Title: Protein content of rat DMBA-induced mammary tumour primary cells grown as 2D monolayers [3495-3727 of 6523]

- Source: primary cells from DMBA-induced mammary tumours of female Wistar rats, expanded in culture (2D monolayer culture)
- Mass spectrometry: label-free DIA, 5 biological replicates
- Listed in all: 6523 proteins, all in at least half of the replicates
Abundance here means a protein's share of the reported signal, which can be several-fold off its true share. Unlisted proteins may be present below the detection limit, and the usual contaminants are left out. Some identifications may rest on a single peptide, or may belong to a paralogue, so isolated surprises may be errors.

3495. Tbc1d5 – TBC1 domain family, member 5 [A0A0G2K712]; 27 ppm
3496. Ankrd40 – Ankyrin repeat domain 40 [B2RYI5]; 27 ppm
3497. Sdcbp – Syntenin-1 [Q9JI92]; 27 ppm
3498. Ppp2r2d – Serine/threonine-protein phosphatase 2A 55 kDa regulatory subunit B delta isoform [P56932]; 27 ppm
3499. Sowahc – Sosondowah ankyrin repeat domain family member C [A0A8I5ZZT6]; 27 ppm
3500. Dpy19l1 – Protein C-mannosyl-transferase DPY19L1 [D4AD75]; 27 ppm
3501. Ctr9 – CTR9 homolog, Paf1/RNA polymerase II complex component [G3V897]; 27 ppm
3502. Rsrc2 – Arginine/serine-rich coiled-coil protein 2 [Q5PQR4]; 27 ppm
3503. Acot13 – Acyl-CoA thioesterase 13 [D3ZA93]; 27 ppm
3504. Fkbp14 – peptidylprolyl isomerase [Q5XID8]; 27 ppm
3505. Ndufb6 – NADH dehydrogenase [ubiquinone] 1 beta subcomplex subunit 6 [D3ZZ21]; 27 ppm
3506. Parp10 – Poly [ADP-ribose] polymerase [A0A8I6AH37]; 27 ppm
3507. Phf6 – PHD finger protein 6 [D3ZQV8]; 27 ppm
3508. Agk – Acylglycerol kinase, mitochondrial [D3Z9L0]; 27 ppm
3509. Slc4a10 – Sodium-driven chloride bicarbonate exchanger [Q80ZA5]; 27 ppm
3510. Ash2l – ASH2 like histone lysine methyltransferase complex subunit [D3ZTV7]; 27 ppm
3511. Smarca5 – SWI/SNF related, matrix associated, actin dependent regulator of chromatin, subfamily a, member 5 [A0A8I5ZQQ5]; 27 ppm
3512. Pxk – PX domain-containing protein kinase-like protein [Q4FZZ1]; 27 ppm
3513. Inpp5a – Inositol polyphosphate-5-phosphatase A [D3ZZX1]; 27 ppm
3514. Mcc – MCC regulator of WNT signaling pathway [A0A0G2K098]; 27 ppm
3515. Htra4 – Serine protease HTR4 [D3ZKF5]; 27 ppm
3516. Kti12 – Protein KTI12 homolog [Q5I0L7]; 27 ppm
3517. Tbk1 – TANK-binding kinase 1 [D4A7D3]; 27 ppm
3518. Dbn1 – Drebrin [Q07266]; 27 ppm
3519. Oscp1 – Protein OSCP1 [Q4QQS3]; 27 ppm
3520. Plat – Tissue-type plasminogen activator [P19637]; 27 ppm
3521. ENSRNOG00000067059 – Uncharacterized protein [A0A8I6ALB5]; 27 ppm
3522. Snap29 – Synaptosomal-associated protein 29 [Q9Z2P6]; 27 ppm
3523. Prcp – Prolylcarboxypeptidase [D4AA31]; 27 ppm
3524. Akt2 – RAC-beta serine/threonine-protein kinase [P47197]; 27 ppm
3525. Rbmxl1/Rbmxrtl/Rbmx – RNA binding motif protein, X-linked-like-1 [D4AE41]; 27 ppm
3526. Rab43 – Ras-related protein Rab-43 [Q53B90]; 27 ppm
3527. Dok3 – Docking protein 3 [B2RYG7]; 27 ppm
3528. Pex3 – Peroxisomal biogenesis factor 3 [Q9JJK4]; 27 ppm
3529. Mgmt – Methylated-DNA--protein-cysteine methyltransferase [P24528]; 27 ppm
3530. Bnip3 – BCL2 interacting protein 3 [Q9ET45]; 27 ppm
3531. Nt5dc3 – 5'-nucleotidase domain containing 3 [D3ZAI6]; 27 ppm
3532. Mapre2 – Microtubule-associated protein RP/EB family member 2 [Q3B8Q0]; 27 ppm
3533. Plekha5 – Pleckstrin homology domain containing A5 [E9PTG5]; 27 ppm
3534. Mrpl43 – Mitochondrial ribosomal protein L43 [D3ZXF8]; 27 ppm
3535. Mki67 – Marker of proliferation Ki-67 [D4A0Y6]; 27 ppm
3536. Anapc1 – Anaphase promoting complex subunit 1 [A0A8I6A4J8]; 27 ppm
3537. Rp2 – Protein XRP2 [D3ZTJ0]; 27 ppm
3538. Amfr – Autocrine motility factor receptor [A0A0G2K437]; 27 ppm
3539. Pnkp – Polynucleotide kinase 3'-phosphatase [A0A0G2JUH4]; 27 ppm
3540. Rhob – Rho-related GTP-binding protein RhoB [P62747]; 27 ppm
3541. Eipr1 – EARP and GARP complex-interacting protein 1 [Q5PPK9]; 27 ppm
3542. Ppp1r21 – Protein phosphatase 1 regulatory subunit 21 [F1LYZ8]; 27 ppm
3543. Gcc1 – GRIP and coiled-coil domain containing 1 [D3ZPA1]; 27 ppm
3544. Tead1 – TEA domain transcription factor 1 [A0A8I5ZMT2]; 27 ppm
3545. Tram1 – Translocating chain-associated membrane protein 1 [Q5XI41]; 27 ppm
3546. Rufy3 – Protein RUFY3 [Q5FVJ0]; 27 ppm
3547. Map4k5 – Mitogen-activated protein kinase kinase kinase kinase 5 [D3ZHL6]; 27 ppm
3548. Mettl13 – EEF1A lysine and N-terminal methyltransferase [A0A8I5ZV13]; 27 ppm
3549. Nup160 – Nucleoporin 160 [D3ZBL6]; 27 ppm
3550. Hdac3 – Histone deacetylase 3 [Q6P6W3]; 27 ppm
3551. Slc6a6 – Sodium- and chloride-dependent taurine transporter [P31643]; 27 ppm
3552. Pcbp3 – Poly(rC) binding protein 3 [A0A8I5ZWT0]; 27 ppm
3553. Exosc4 – Exosome component 4 [D4A4Y0]; 27 ppm
3554. Eif2d – Eukaryotic translation initiation factor 2D [Q5PPG7]; 27 ppm
3555. Alg9 – Mannosyltransferase [D3ZCW5]; 27 ppm
3556. Csad – Cysteine sulfinic acid decarboxylase [Q64611]; 27 ppm
3557. Ormdl3 – ORM1-like protein 3 [Q6QI25]; 27 ppm
3558. Adam9 – ADAM metallopeptidase domain 9 [A0A8I5Y224]; 26 ppm
3559. Mettl26 – Methyltransferase-like 26 [Q497C3]; 26 ppm
3560. Tjp1 – Tight junction protein ZO-1 [A0A0G2K2P5]; 26 ppm
3561. Nop58 – Nucleolar protein 58 [Q9QZ86]; 26 ppm
3562. Rabif – Guanine nucleotide exchange factor MSS4 [Q08326]; 26 ppm
3563. Exosc6 – Exosome component 6 [D3ZW38]; 26 ppm
3564. Ints3 – Integrator complex subunit 3 [D3ZUT9]; 26 ppm
3565. Pgs1 – CDP-diacylglycerol--glycerol-3-phosphate 3-phosphatidyltransferase [D4A5W8]; 26 ppm
3566. Pgghg – Protein-glucosylgalactosylhydroxylysine glucosidase [D3ZY02]; 26 ppm
3567. Mms19 – MMS19 nucleotide excision repair protein [M0R6T4]; 26 ppm
3568. Rufy1 – RUN and FYVE domain containing 1 [F1LR42]; 26 ppm
3569. Ripk2 – Receptor-interacting serine/threonine-protein kinase 2 [G3V783]; 26 ppm
3570. Zfyve19 – Zinc finger FYVE-type containing 19 [A0A8J8Y9Q4]; 26 ppm
3571. Ndufs4 – NADH dehydrogenase [ubiquinone] iron-sulfur protein 4, mitochondrial [Q5XIF3]; 26 ppm
3572. Ranbp9 – RAN binding protein 9 [A0A8I5Y176]; 26 ppm
3573. Haus5 – HAUS augmin-like complex, subunit 5 [D4AB06]; 26 ppm
3574. Dhrs4 – Dehydrogenase/reductase SDR family member 4 [Q8VID1]; 26 ppm
3575. Scyl2 – SCY1 like pseudokinase 2 [D4A1Y0]; 26 ppm
3576. Raly – RALY heterogeneous nuclear ribonucleoprotein [E9PTI6]; 26 ppm
3577. Atp11a – Phospholipid-transporting ATPase [A0A8I5ZTL7]; 26 ppm
3578. Rcor1 – REST corepressor 1 [M0R3J8]; 26 ppm
3579. Exosc5 – Exosome component 5 [F1LSX7]; 26 ppm
3580. Npl – N-acetylneuraminate lyase [Q66H59]; 26 ppm
3581. Srsf9 – Serine/arginine-rich splicing factor 9 [Q5PPI1]; 26 ppm
3582. Fhip2a – FHF complex subunit HOOK interacting protein 2A [D4A3I5]; 26 ppm
3583. Man2c1 – Alpha-mannosidase 2C1 [P21139]; 26 ppm
3584. Rpe – Ribulose-phosphate 3-epimerase [A0A8I6GEB4]; 26 ppm
3585. Manea – Glycoprotein endo-alpha-1,2-mannosidase [Q5GF25]; 26 ppm
3586. AABR07004112.1 – Matrin-3 [A0A8I6GHY8]; 26 ppm
3587. Edem3 – alpha-1,2-Mannosidase [D4AB70]; 26 ppm
3588. Snw1 – SNW domain-containing protein 1 [A0A8I5ZP60]; 26 ppm
3589. Aig1 – Aig1 protein [B2RZC0]; 26 ppm
3590. St3gal1 – ST3 beta-galactoside alpha-2,3-sialyltransferase 1 [A0A1W2Q5Z7]; 26 ppm
3591. Osbpl8 – Oxysterol-binding protein [A0A0G2JXN8]; 26 ppm
3592. Kif13a – Kinesin family member 13A [D3ZM20]; 26 ppm
3593. Parp12 – Poly (ADP-ribose) polymerase family, member 12 [D4A3V3]; 26 ppm
3594. Parvb – Parvin, beta [A0A0G2KB09]; 26 ppm
3595. Col14a1 – Collagen type XIV alpha 1 chain [D3ZZT9]; 26 ppm
3596. C2 – Complement C2 [A0A8J8YKQ8]; 26 ppm
3597. Keap1 – Kelch-like ECH-associated protein 1 [P57790]; 26 ppm
3598. Mapre3 – Microtubule-associated protein RP/EB family member 3 [Q5XIT1]; 26 ppm
3599. Mettl2 – tRNA N(3)-methylcytidine methyltransferase [A0A8I6GDZ5]; 26 ppm
3600. Icmt – Protein-S-isoprenylcysteine O-methyltransferase [Q9WVM4]; 26 ppm
3601. Porcn – Porcupine O-acyltransferase [A0A8I5Y6B0]; 26 ppm
3602. Npm3 – Nucleophosmin/nucleoplasmin, 3 [D3ZYK9]; 26 ppm
3603. Prkrip1 – PRKR interacting protein 1 [B0BMS9]; 26 ppm
3604. Tns3 – Tensin 3 [A0A8I6A502]; 26 ppm
3605. Bloc1s2 – Biogenesis of lysosome-related organelles complex-1 subunit 2 [Q32WR5]; 26 ppm
3606. Yars2 – Tyrosine--tRNA ligase, mitochondrial [Q5I0L3]; 26 ppm
3607. Tmem63a – Transmembrane protein 63a [A0A0G2JVY4]; 26 ppm
3608. Mrpl16 – Large ribosomal subunit protein uL16m [Q5M818]; 26 ppm
3609. Arl2bp – ADP-ribosylation factor-like protein 2-binding protein [Q4V8C5]; 26 ppm
3610. Asb6 – Ankyrin repeat and SOCS box-containing 6 [A0A8I6ANG1]; 26 ppm
3611. Dnajb6 – DnaJ homolog subfamily B member 6 [Q6AYU3]; 26 ppm
3612. Atpaf1 – ATP synthase mitochondrial F1 complex assembly factor 1 [D3ZY50]; 26 ppm
3613. Hacl1 – 2-hydroxyacyl-CoA lyase 1 [Q8CHM7]; 26 ppm
3614. Xpnpep3 – Xaa-Pro aminopeptidase 3 [B5DEQ3]; 26 ppm
3615. Sap130 – Sin3A associated protein 130 [D3ZLP9]; 26 ppm
3616. Tmem11 – Transmembrane protein 11, mitochondrial [B0BN86]; 26 ppm
3617. Ppp4r3a – Protein phosphatase 4, regulatory subunit 3A [A0A8I6AS21]; 26 ppm
3618. Pcbp4 – Poly(rC) binding protein 4 [D3ZCS3]; 26 ppm
3619. Stx18 – Syntaxin-18 [Q68FW4]; 26 ppm
3620. Cox6a1 – Cytochrome c oxidase subunit 6A1, mitochondrial [P10818]; 26 ppm
3621. Mtrex – Mtr4 exosome RNA helicase [A0A8I5ZN47]; 26 ppm
3622. Slc35a1 – Solute carrier family 35 member A1 [A0A0G2JZH4]; 26 ppm
3623. Sun2 – Sad1 and UNC84 domain containing 2 [A0A8I6AC00]; 26 ppm
3624. Cog5 – Conserved oligomeric Golgi complex subunit 5 [A0A0G2K9P5]; 25 ppm
3625. Prkaca – cAMP-dependent protein kinase catalytic subunit alpha [P27791]; 25 ppm
3626. Wdr5 – WD repeat-containing protein 5 [Q498M4]; 25 ppm
3627. Nfic – Nuclear factor 1 [O70188]; 25 ppm
3628. Ppcs – Phosphopantothenoylcysteine synthetase [D4A6X7]; 25 ppm
3629. Luzp1 – Leucine zipper protein 1 [Q9ESV1]; 25 ppm
3630. Dap3 – Death associated protein 3 [A0A0G2K264]; 25 ppm
3631. Fosl2 – Fos-related antigen 2 [P51145]; 25 ppm
3632. Eefsec – Eukaryotic elongation factor, selenocysteine-tRNA-specific [A0A8I6AN39]; 25 ppm
3633. Phc3 – Polyhomeotic homolog 3 [A0A0G2K2B0]; 25 ppm
3634. Vps33a – Vacuolar protein sorting-associated protein 33A [Q63615]; 25 ppm
3635. Chchd6 – MICOS complex subunit Mic25 [D4A7N1]; 25 ppm
3636. Echdc2 – Enoyl CoA hydratase domain containing 2 [D3ZIL6]; 25 ppm
3637. Cdkn2a – Tumor suppressor ARF [Q8QZZ9]; 25 ppm
3638. Bcl2l13 – BCL2 like 13 [A0A8I6ABQ2]; 25 ppm
3639. Syne3 – Spectrin repeat containing, nuclear envelope family member 3 [A0A0G2K4T9]; 25 ppm
3640. Lama4 – Laminin subunit alpha 4 [F1LTF8]; 25 ppm
3641. Ipo13 – Importin-13 [Q9JM04]; 25 ppm
3642. Pelp1 – Proline-, glutamic acid- and leucine-rich protein 1 [Q56B11]; 25 ppm
3643. Ubap1 – Ubiquitin-associated protein 1 [Q5XIS7]; 25 ppm
3644. Fbl – rRNA 2'-O-methyltransferase fibrillarin [P22509]; 25 ppm
3645. Mrpl46 – Large ribosomal subunit protein mL46 [Q5RK00]; 25 ppm
3646. Dhx30 – ATP-dependent RNA helicase DHX30 [Q5BJS0]; 25 ppm
3647. Ogfod3 – 2-oxoglutarate and iron-dependent oxygenase domain-containing protein 3 [Q5M843]; 25 ppm
3648. Ptk2 – Focal adhesion kinase 1 [O35346]; 25 ppm
3649. Frmd8 – FERM domain-containing protein 8 [Q5U2R3]; 25 ppm
3650. Scrn3 – Secernin 3 [A0A0G2K189]; 25 ppm
3651. Lyrm7 – Complex III assembly factor LYRM7 [B4F7A1]; 25 ppm
3652. Sigmar1 – Sigma non-opioid intracellular receptor 1 [Q9R0C9]; 25 ppm
3653. Mtmr1 – Phosphatidylinositol-3,5-bisphosphate 3-phosphatase [A0A8I5Y1D5]; 25 ppm
3654. Atp9b – Probable phospholipid-transporting ATPase IIB [D4ABB8]; 25 ppm
3655. Col4a1 – Collagen type IV alpha 1 chain [F1MA59]; 25 ppm
3656. Esm1 – Endothelial cell-specific molecule 1 [P97682]; 25 ppm
3657. Myl1/Myl3 – Myosin light chain 1/3, skeletal muscle isoform [P02600]; 25 ppm
3658. Prr11 – Proline rich 11 [A0A8I6GJX6]; 25 ppm
3659. Mindy1 – Ubiquitin carboxyl-terminal hydrolase MINDY-1 [Q5BJQ2]; 25 ppm
3660. Prmt3 – Protein arginine N-methyltransferase 3 [O70467]; 25 ppm
3661. Il1rn – Interleukin-1 receptor antagonist protein [P25086]; 25 ppm
3662. Ube4a – Ubiquitin conjugation factor E4 A [Q6P7A2]; 25 ppm
3663. Ttc13 – Tetratricopeptide repeat domain 13 [A0A8I6AC50]; 25 ppm
3664. Fzd1 – Frizzled-1 [Q08463]; 25 ppm
3665. Cnot9 – CCR4-NOT transcription complex subunit 9 [Q5PQL2]; 25 ppm
3666. Efr3a – EFR3 homolog A [A0A8I6ADR8]; 25 ppm
3667. Tmem259 – Transmembrane protein 259 [F1LPC5]; 25 ppm
3668. Otud7b – ubiquitinyl hydrolase 1 [A0A0G2K5N0]; 25 ppm
3669. Gabpa – GA binding protein transcription factor subunit alpha [D4ACQ9]; 25 ppm
3670. Dnal1 – Dynein axonemal light chain 1 [A0A096MJZ0]; 25 ppm
3671. Wdr48 – WD repeat-containing protein 48 [A0A8I6AA52]; 25 ppm
3672. Zfyve16 – Zinc finger FYVE-type containing 16 [D4ADF6]; 25 ppm
3673. Pdrg1 – p53 and DNA damage-regulated protein 1 [Q642A0]; 25 ppm
3674. Kansl1 – KAT8 regulatory NSL complex subunit 1 [A0A8I6AJF7]; 25 ppm
3675. Cct6b – Chaperonin containing TCP1 subunit 6B [Q6AYJ7]; 25 ppm
3676. Fxyd5 – FXYD domain-containing ion transport regulator 5 [P59647]; 25 ppm
3677. Sorbs3 – Sorbin and SH3 domain containing 3 [Q5XIL4]; 25 ppm
3678. Ifit3 – Interferon-induced protein with tetratricopeptide repeats 3 [Q6AYE7]; 25 ppm
3679. Cmc4 – Uncharacterized protein [A0A0G2K2W2]; 25 ppm
3680. Man2a2 – Alpha-mannosidase [A0A0G2JWG1]; 25 ppm
3681. Acad8 – Acyl-CoA dehydrogenase family, member 8 [A0A8I5ZQL5]; 25 ppm
3682. Abhd11 – Abhydrolase domain containing 11 [A0A8I6AS56]; 25 ppm
3683. Srd5a3 – Polyprenal reductase [Q5RJM1]; 25 ppm
3684. Acot8 – Acyl-coenzyme A thioesterase 8 [Q8VHK0]; 25 ppm
3685. Stom – Stomatin [A0A8I5ZV26]; 25 ppm
3686. Gpr107 – Protein GPR107 [D3ZWZ9]; 25 ppm
3687. Polr2c – RNA polymerase II subunit C [Q5EB90]; 25 ppm
3688. Tnfaip8 – TNF alpha induced protein 8 [A0A0G2K2P3]; 25 ppm
3689. Golt1b – Golgi transport 1B [B0BNB0]; 25 ppm
3690. Rtn4ip1 – Reticulon 4 interacting protein 1 [B2GUZ6]; 25 ppm
3691. Fmr1 – Fragile X messenger ribonucleoprotein 1 [Q80WE1]; 25 ppm
3692. Coq5 – 2-methoxy-6-polyprenyl-1,4-benzoquinol methylase, mitochondrial [Q4G064]; 24 ppm
3693. Mecr – Enoyl-[acyl-carrier-protein] reductase, mitochondrial [Q9Z311]; 24 ppm
3694. Naa10 – N-terminal amino-acid N(alpha)-acetyltransferase NatA [A0A8I6A9B2]; 24 ppm
3695. Homer3 – Homer protein homolog 3 [Q9Z2X5]; 24 ppm
3696. Mtmr2 – Phosphatidylinositol-3,5-bisphosphate 3-phosphatase [A0A8I5ZTB8]; 24 ppm
3697. Xaf1 – XIAP associated factor 1 [A0A8I5ZLW0]; 24 ppm
3698. Mrpl2 – Large ribosomal subunit protein uL2m [Q498T4]; 24 ppm
3699. Dennd10 – DENN domain containing 10 [F1LNS2]; 24 ppm
3700. Irgq – Immunity-related GTPase Q [A0A8I5ZUT2]; 24 ppm
3701. Rbm26 – RNA binding motif protein 26 [D3ZRC3]; 24 ppm
3702. Nudt16 – Nudix hydrolase 16 [G3V7P6]; 24 ppm
3703. Agpat2 – 1-acyl-sn-glycerol-3-phosphate acyltransferase [D4AC45]; 24 ppm
3704. Mrps15 – Small ribosomal subunit protein uS15m [Q5XI37]; 24 ppm
3705. Spag7 – Sperm-associated antigen 7 [D3ZCG4]; 24 ppm
3706. Crybg3 – Crystallin beta-gamma domain containing 3 [M0RDY6]; 24 ppm
3707. Aoc3 – Amine oxidase [copper-containing] 3 [O08590]; 24 ppm
3708. Man1b1 – Endoplasmic reticulum mannosyl-oligosaccharide 1,2-alpha-mannosidase [B2GUY0]; 24 ppm
3709. Il6st – Interleukin-6 receptor subunit beta [P40190]; 24 ppm
3710. Daxx – Death domain-associated protein 6 [Q8VIB2]; 24 ppm
3711. Nedd4l – HECT-type E3 ubiquitin transferase [A0A8I6AEH7]; 24 ppm
3712. Crot – Peroxisomal carnitine O-octanoyltransferase [P11466]; 24 ppm
3713. Yes1 – Tyrosine-protein kinase Yes [F1LM93]; 24 ppm
3714. Slc30a1 – Proton-coupled zinc antiporter SLC30A1 [Q62720]; 24 ppm
3715. Fut11 – GDP-fucose protein O-fucosyltransferase 4 [Q68FV3]; 24 ppm
3716. Xrcc6 – X-ray repair cross complementing 6 [E9PT85]; 24 ppm
3717. Cd200r1 – Cell surface glycoprotein CD200 receptor 1 [Q9ES58]; 24 ppm
3718. Smad4 – Mothers against decapentaplegic homolog 4 [O70437]; 24 ppm
3719. Adnp – Activity-dependent neuroprotector homeobox protein [Q9JKL8]; 24 ppm
3720. Cdc34 – Cell division cycle 34, ubiqiutin conjugating enzyme [D4A453]; 24 ppm
3721. Smad1/Smad9 – Mothers against decapentaplegic homolog 1 [P97588]; 24 ppm
3722. Top3b – DNA topoisomerase [D4A9Z2]; 24 ppm
3723. Hectd3 – HECT domain E3 ubiquitin protein ligase 3 [F1LVZ9]; 24 ppm
3724. Mtfr1l – Mitochondrial fission regulator 1-like [Q5XII9]; 24 ppm
3725. Nme3 – Nucleoside diphosphate kinase [G3V816]; 24 ppm
3726. Hdgfl3 – Hepatoma-derived growth factor-related protein 3 [Q923W4]; 24 ppm
3727. Mrps7 – Small ribosomal subunit protein uS7m [Q5I0K8]; 24 ppm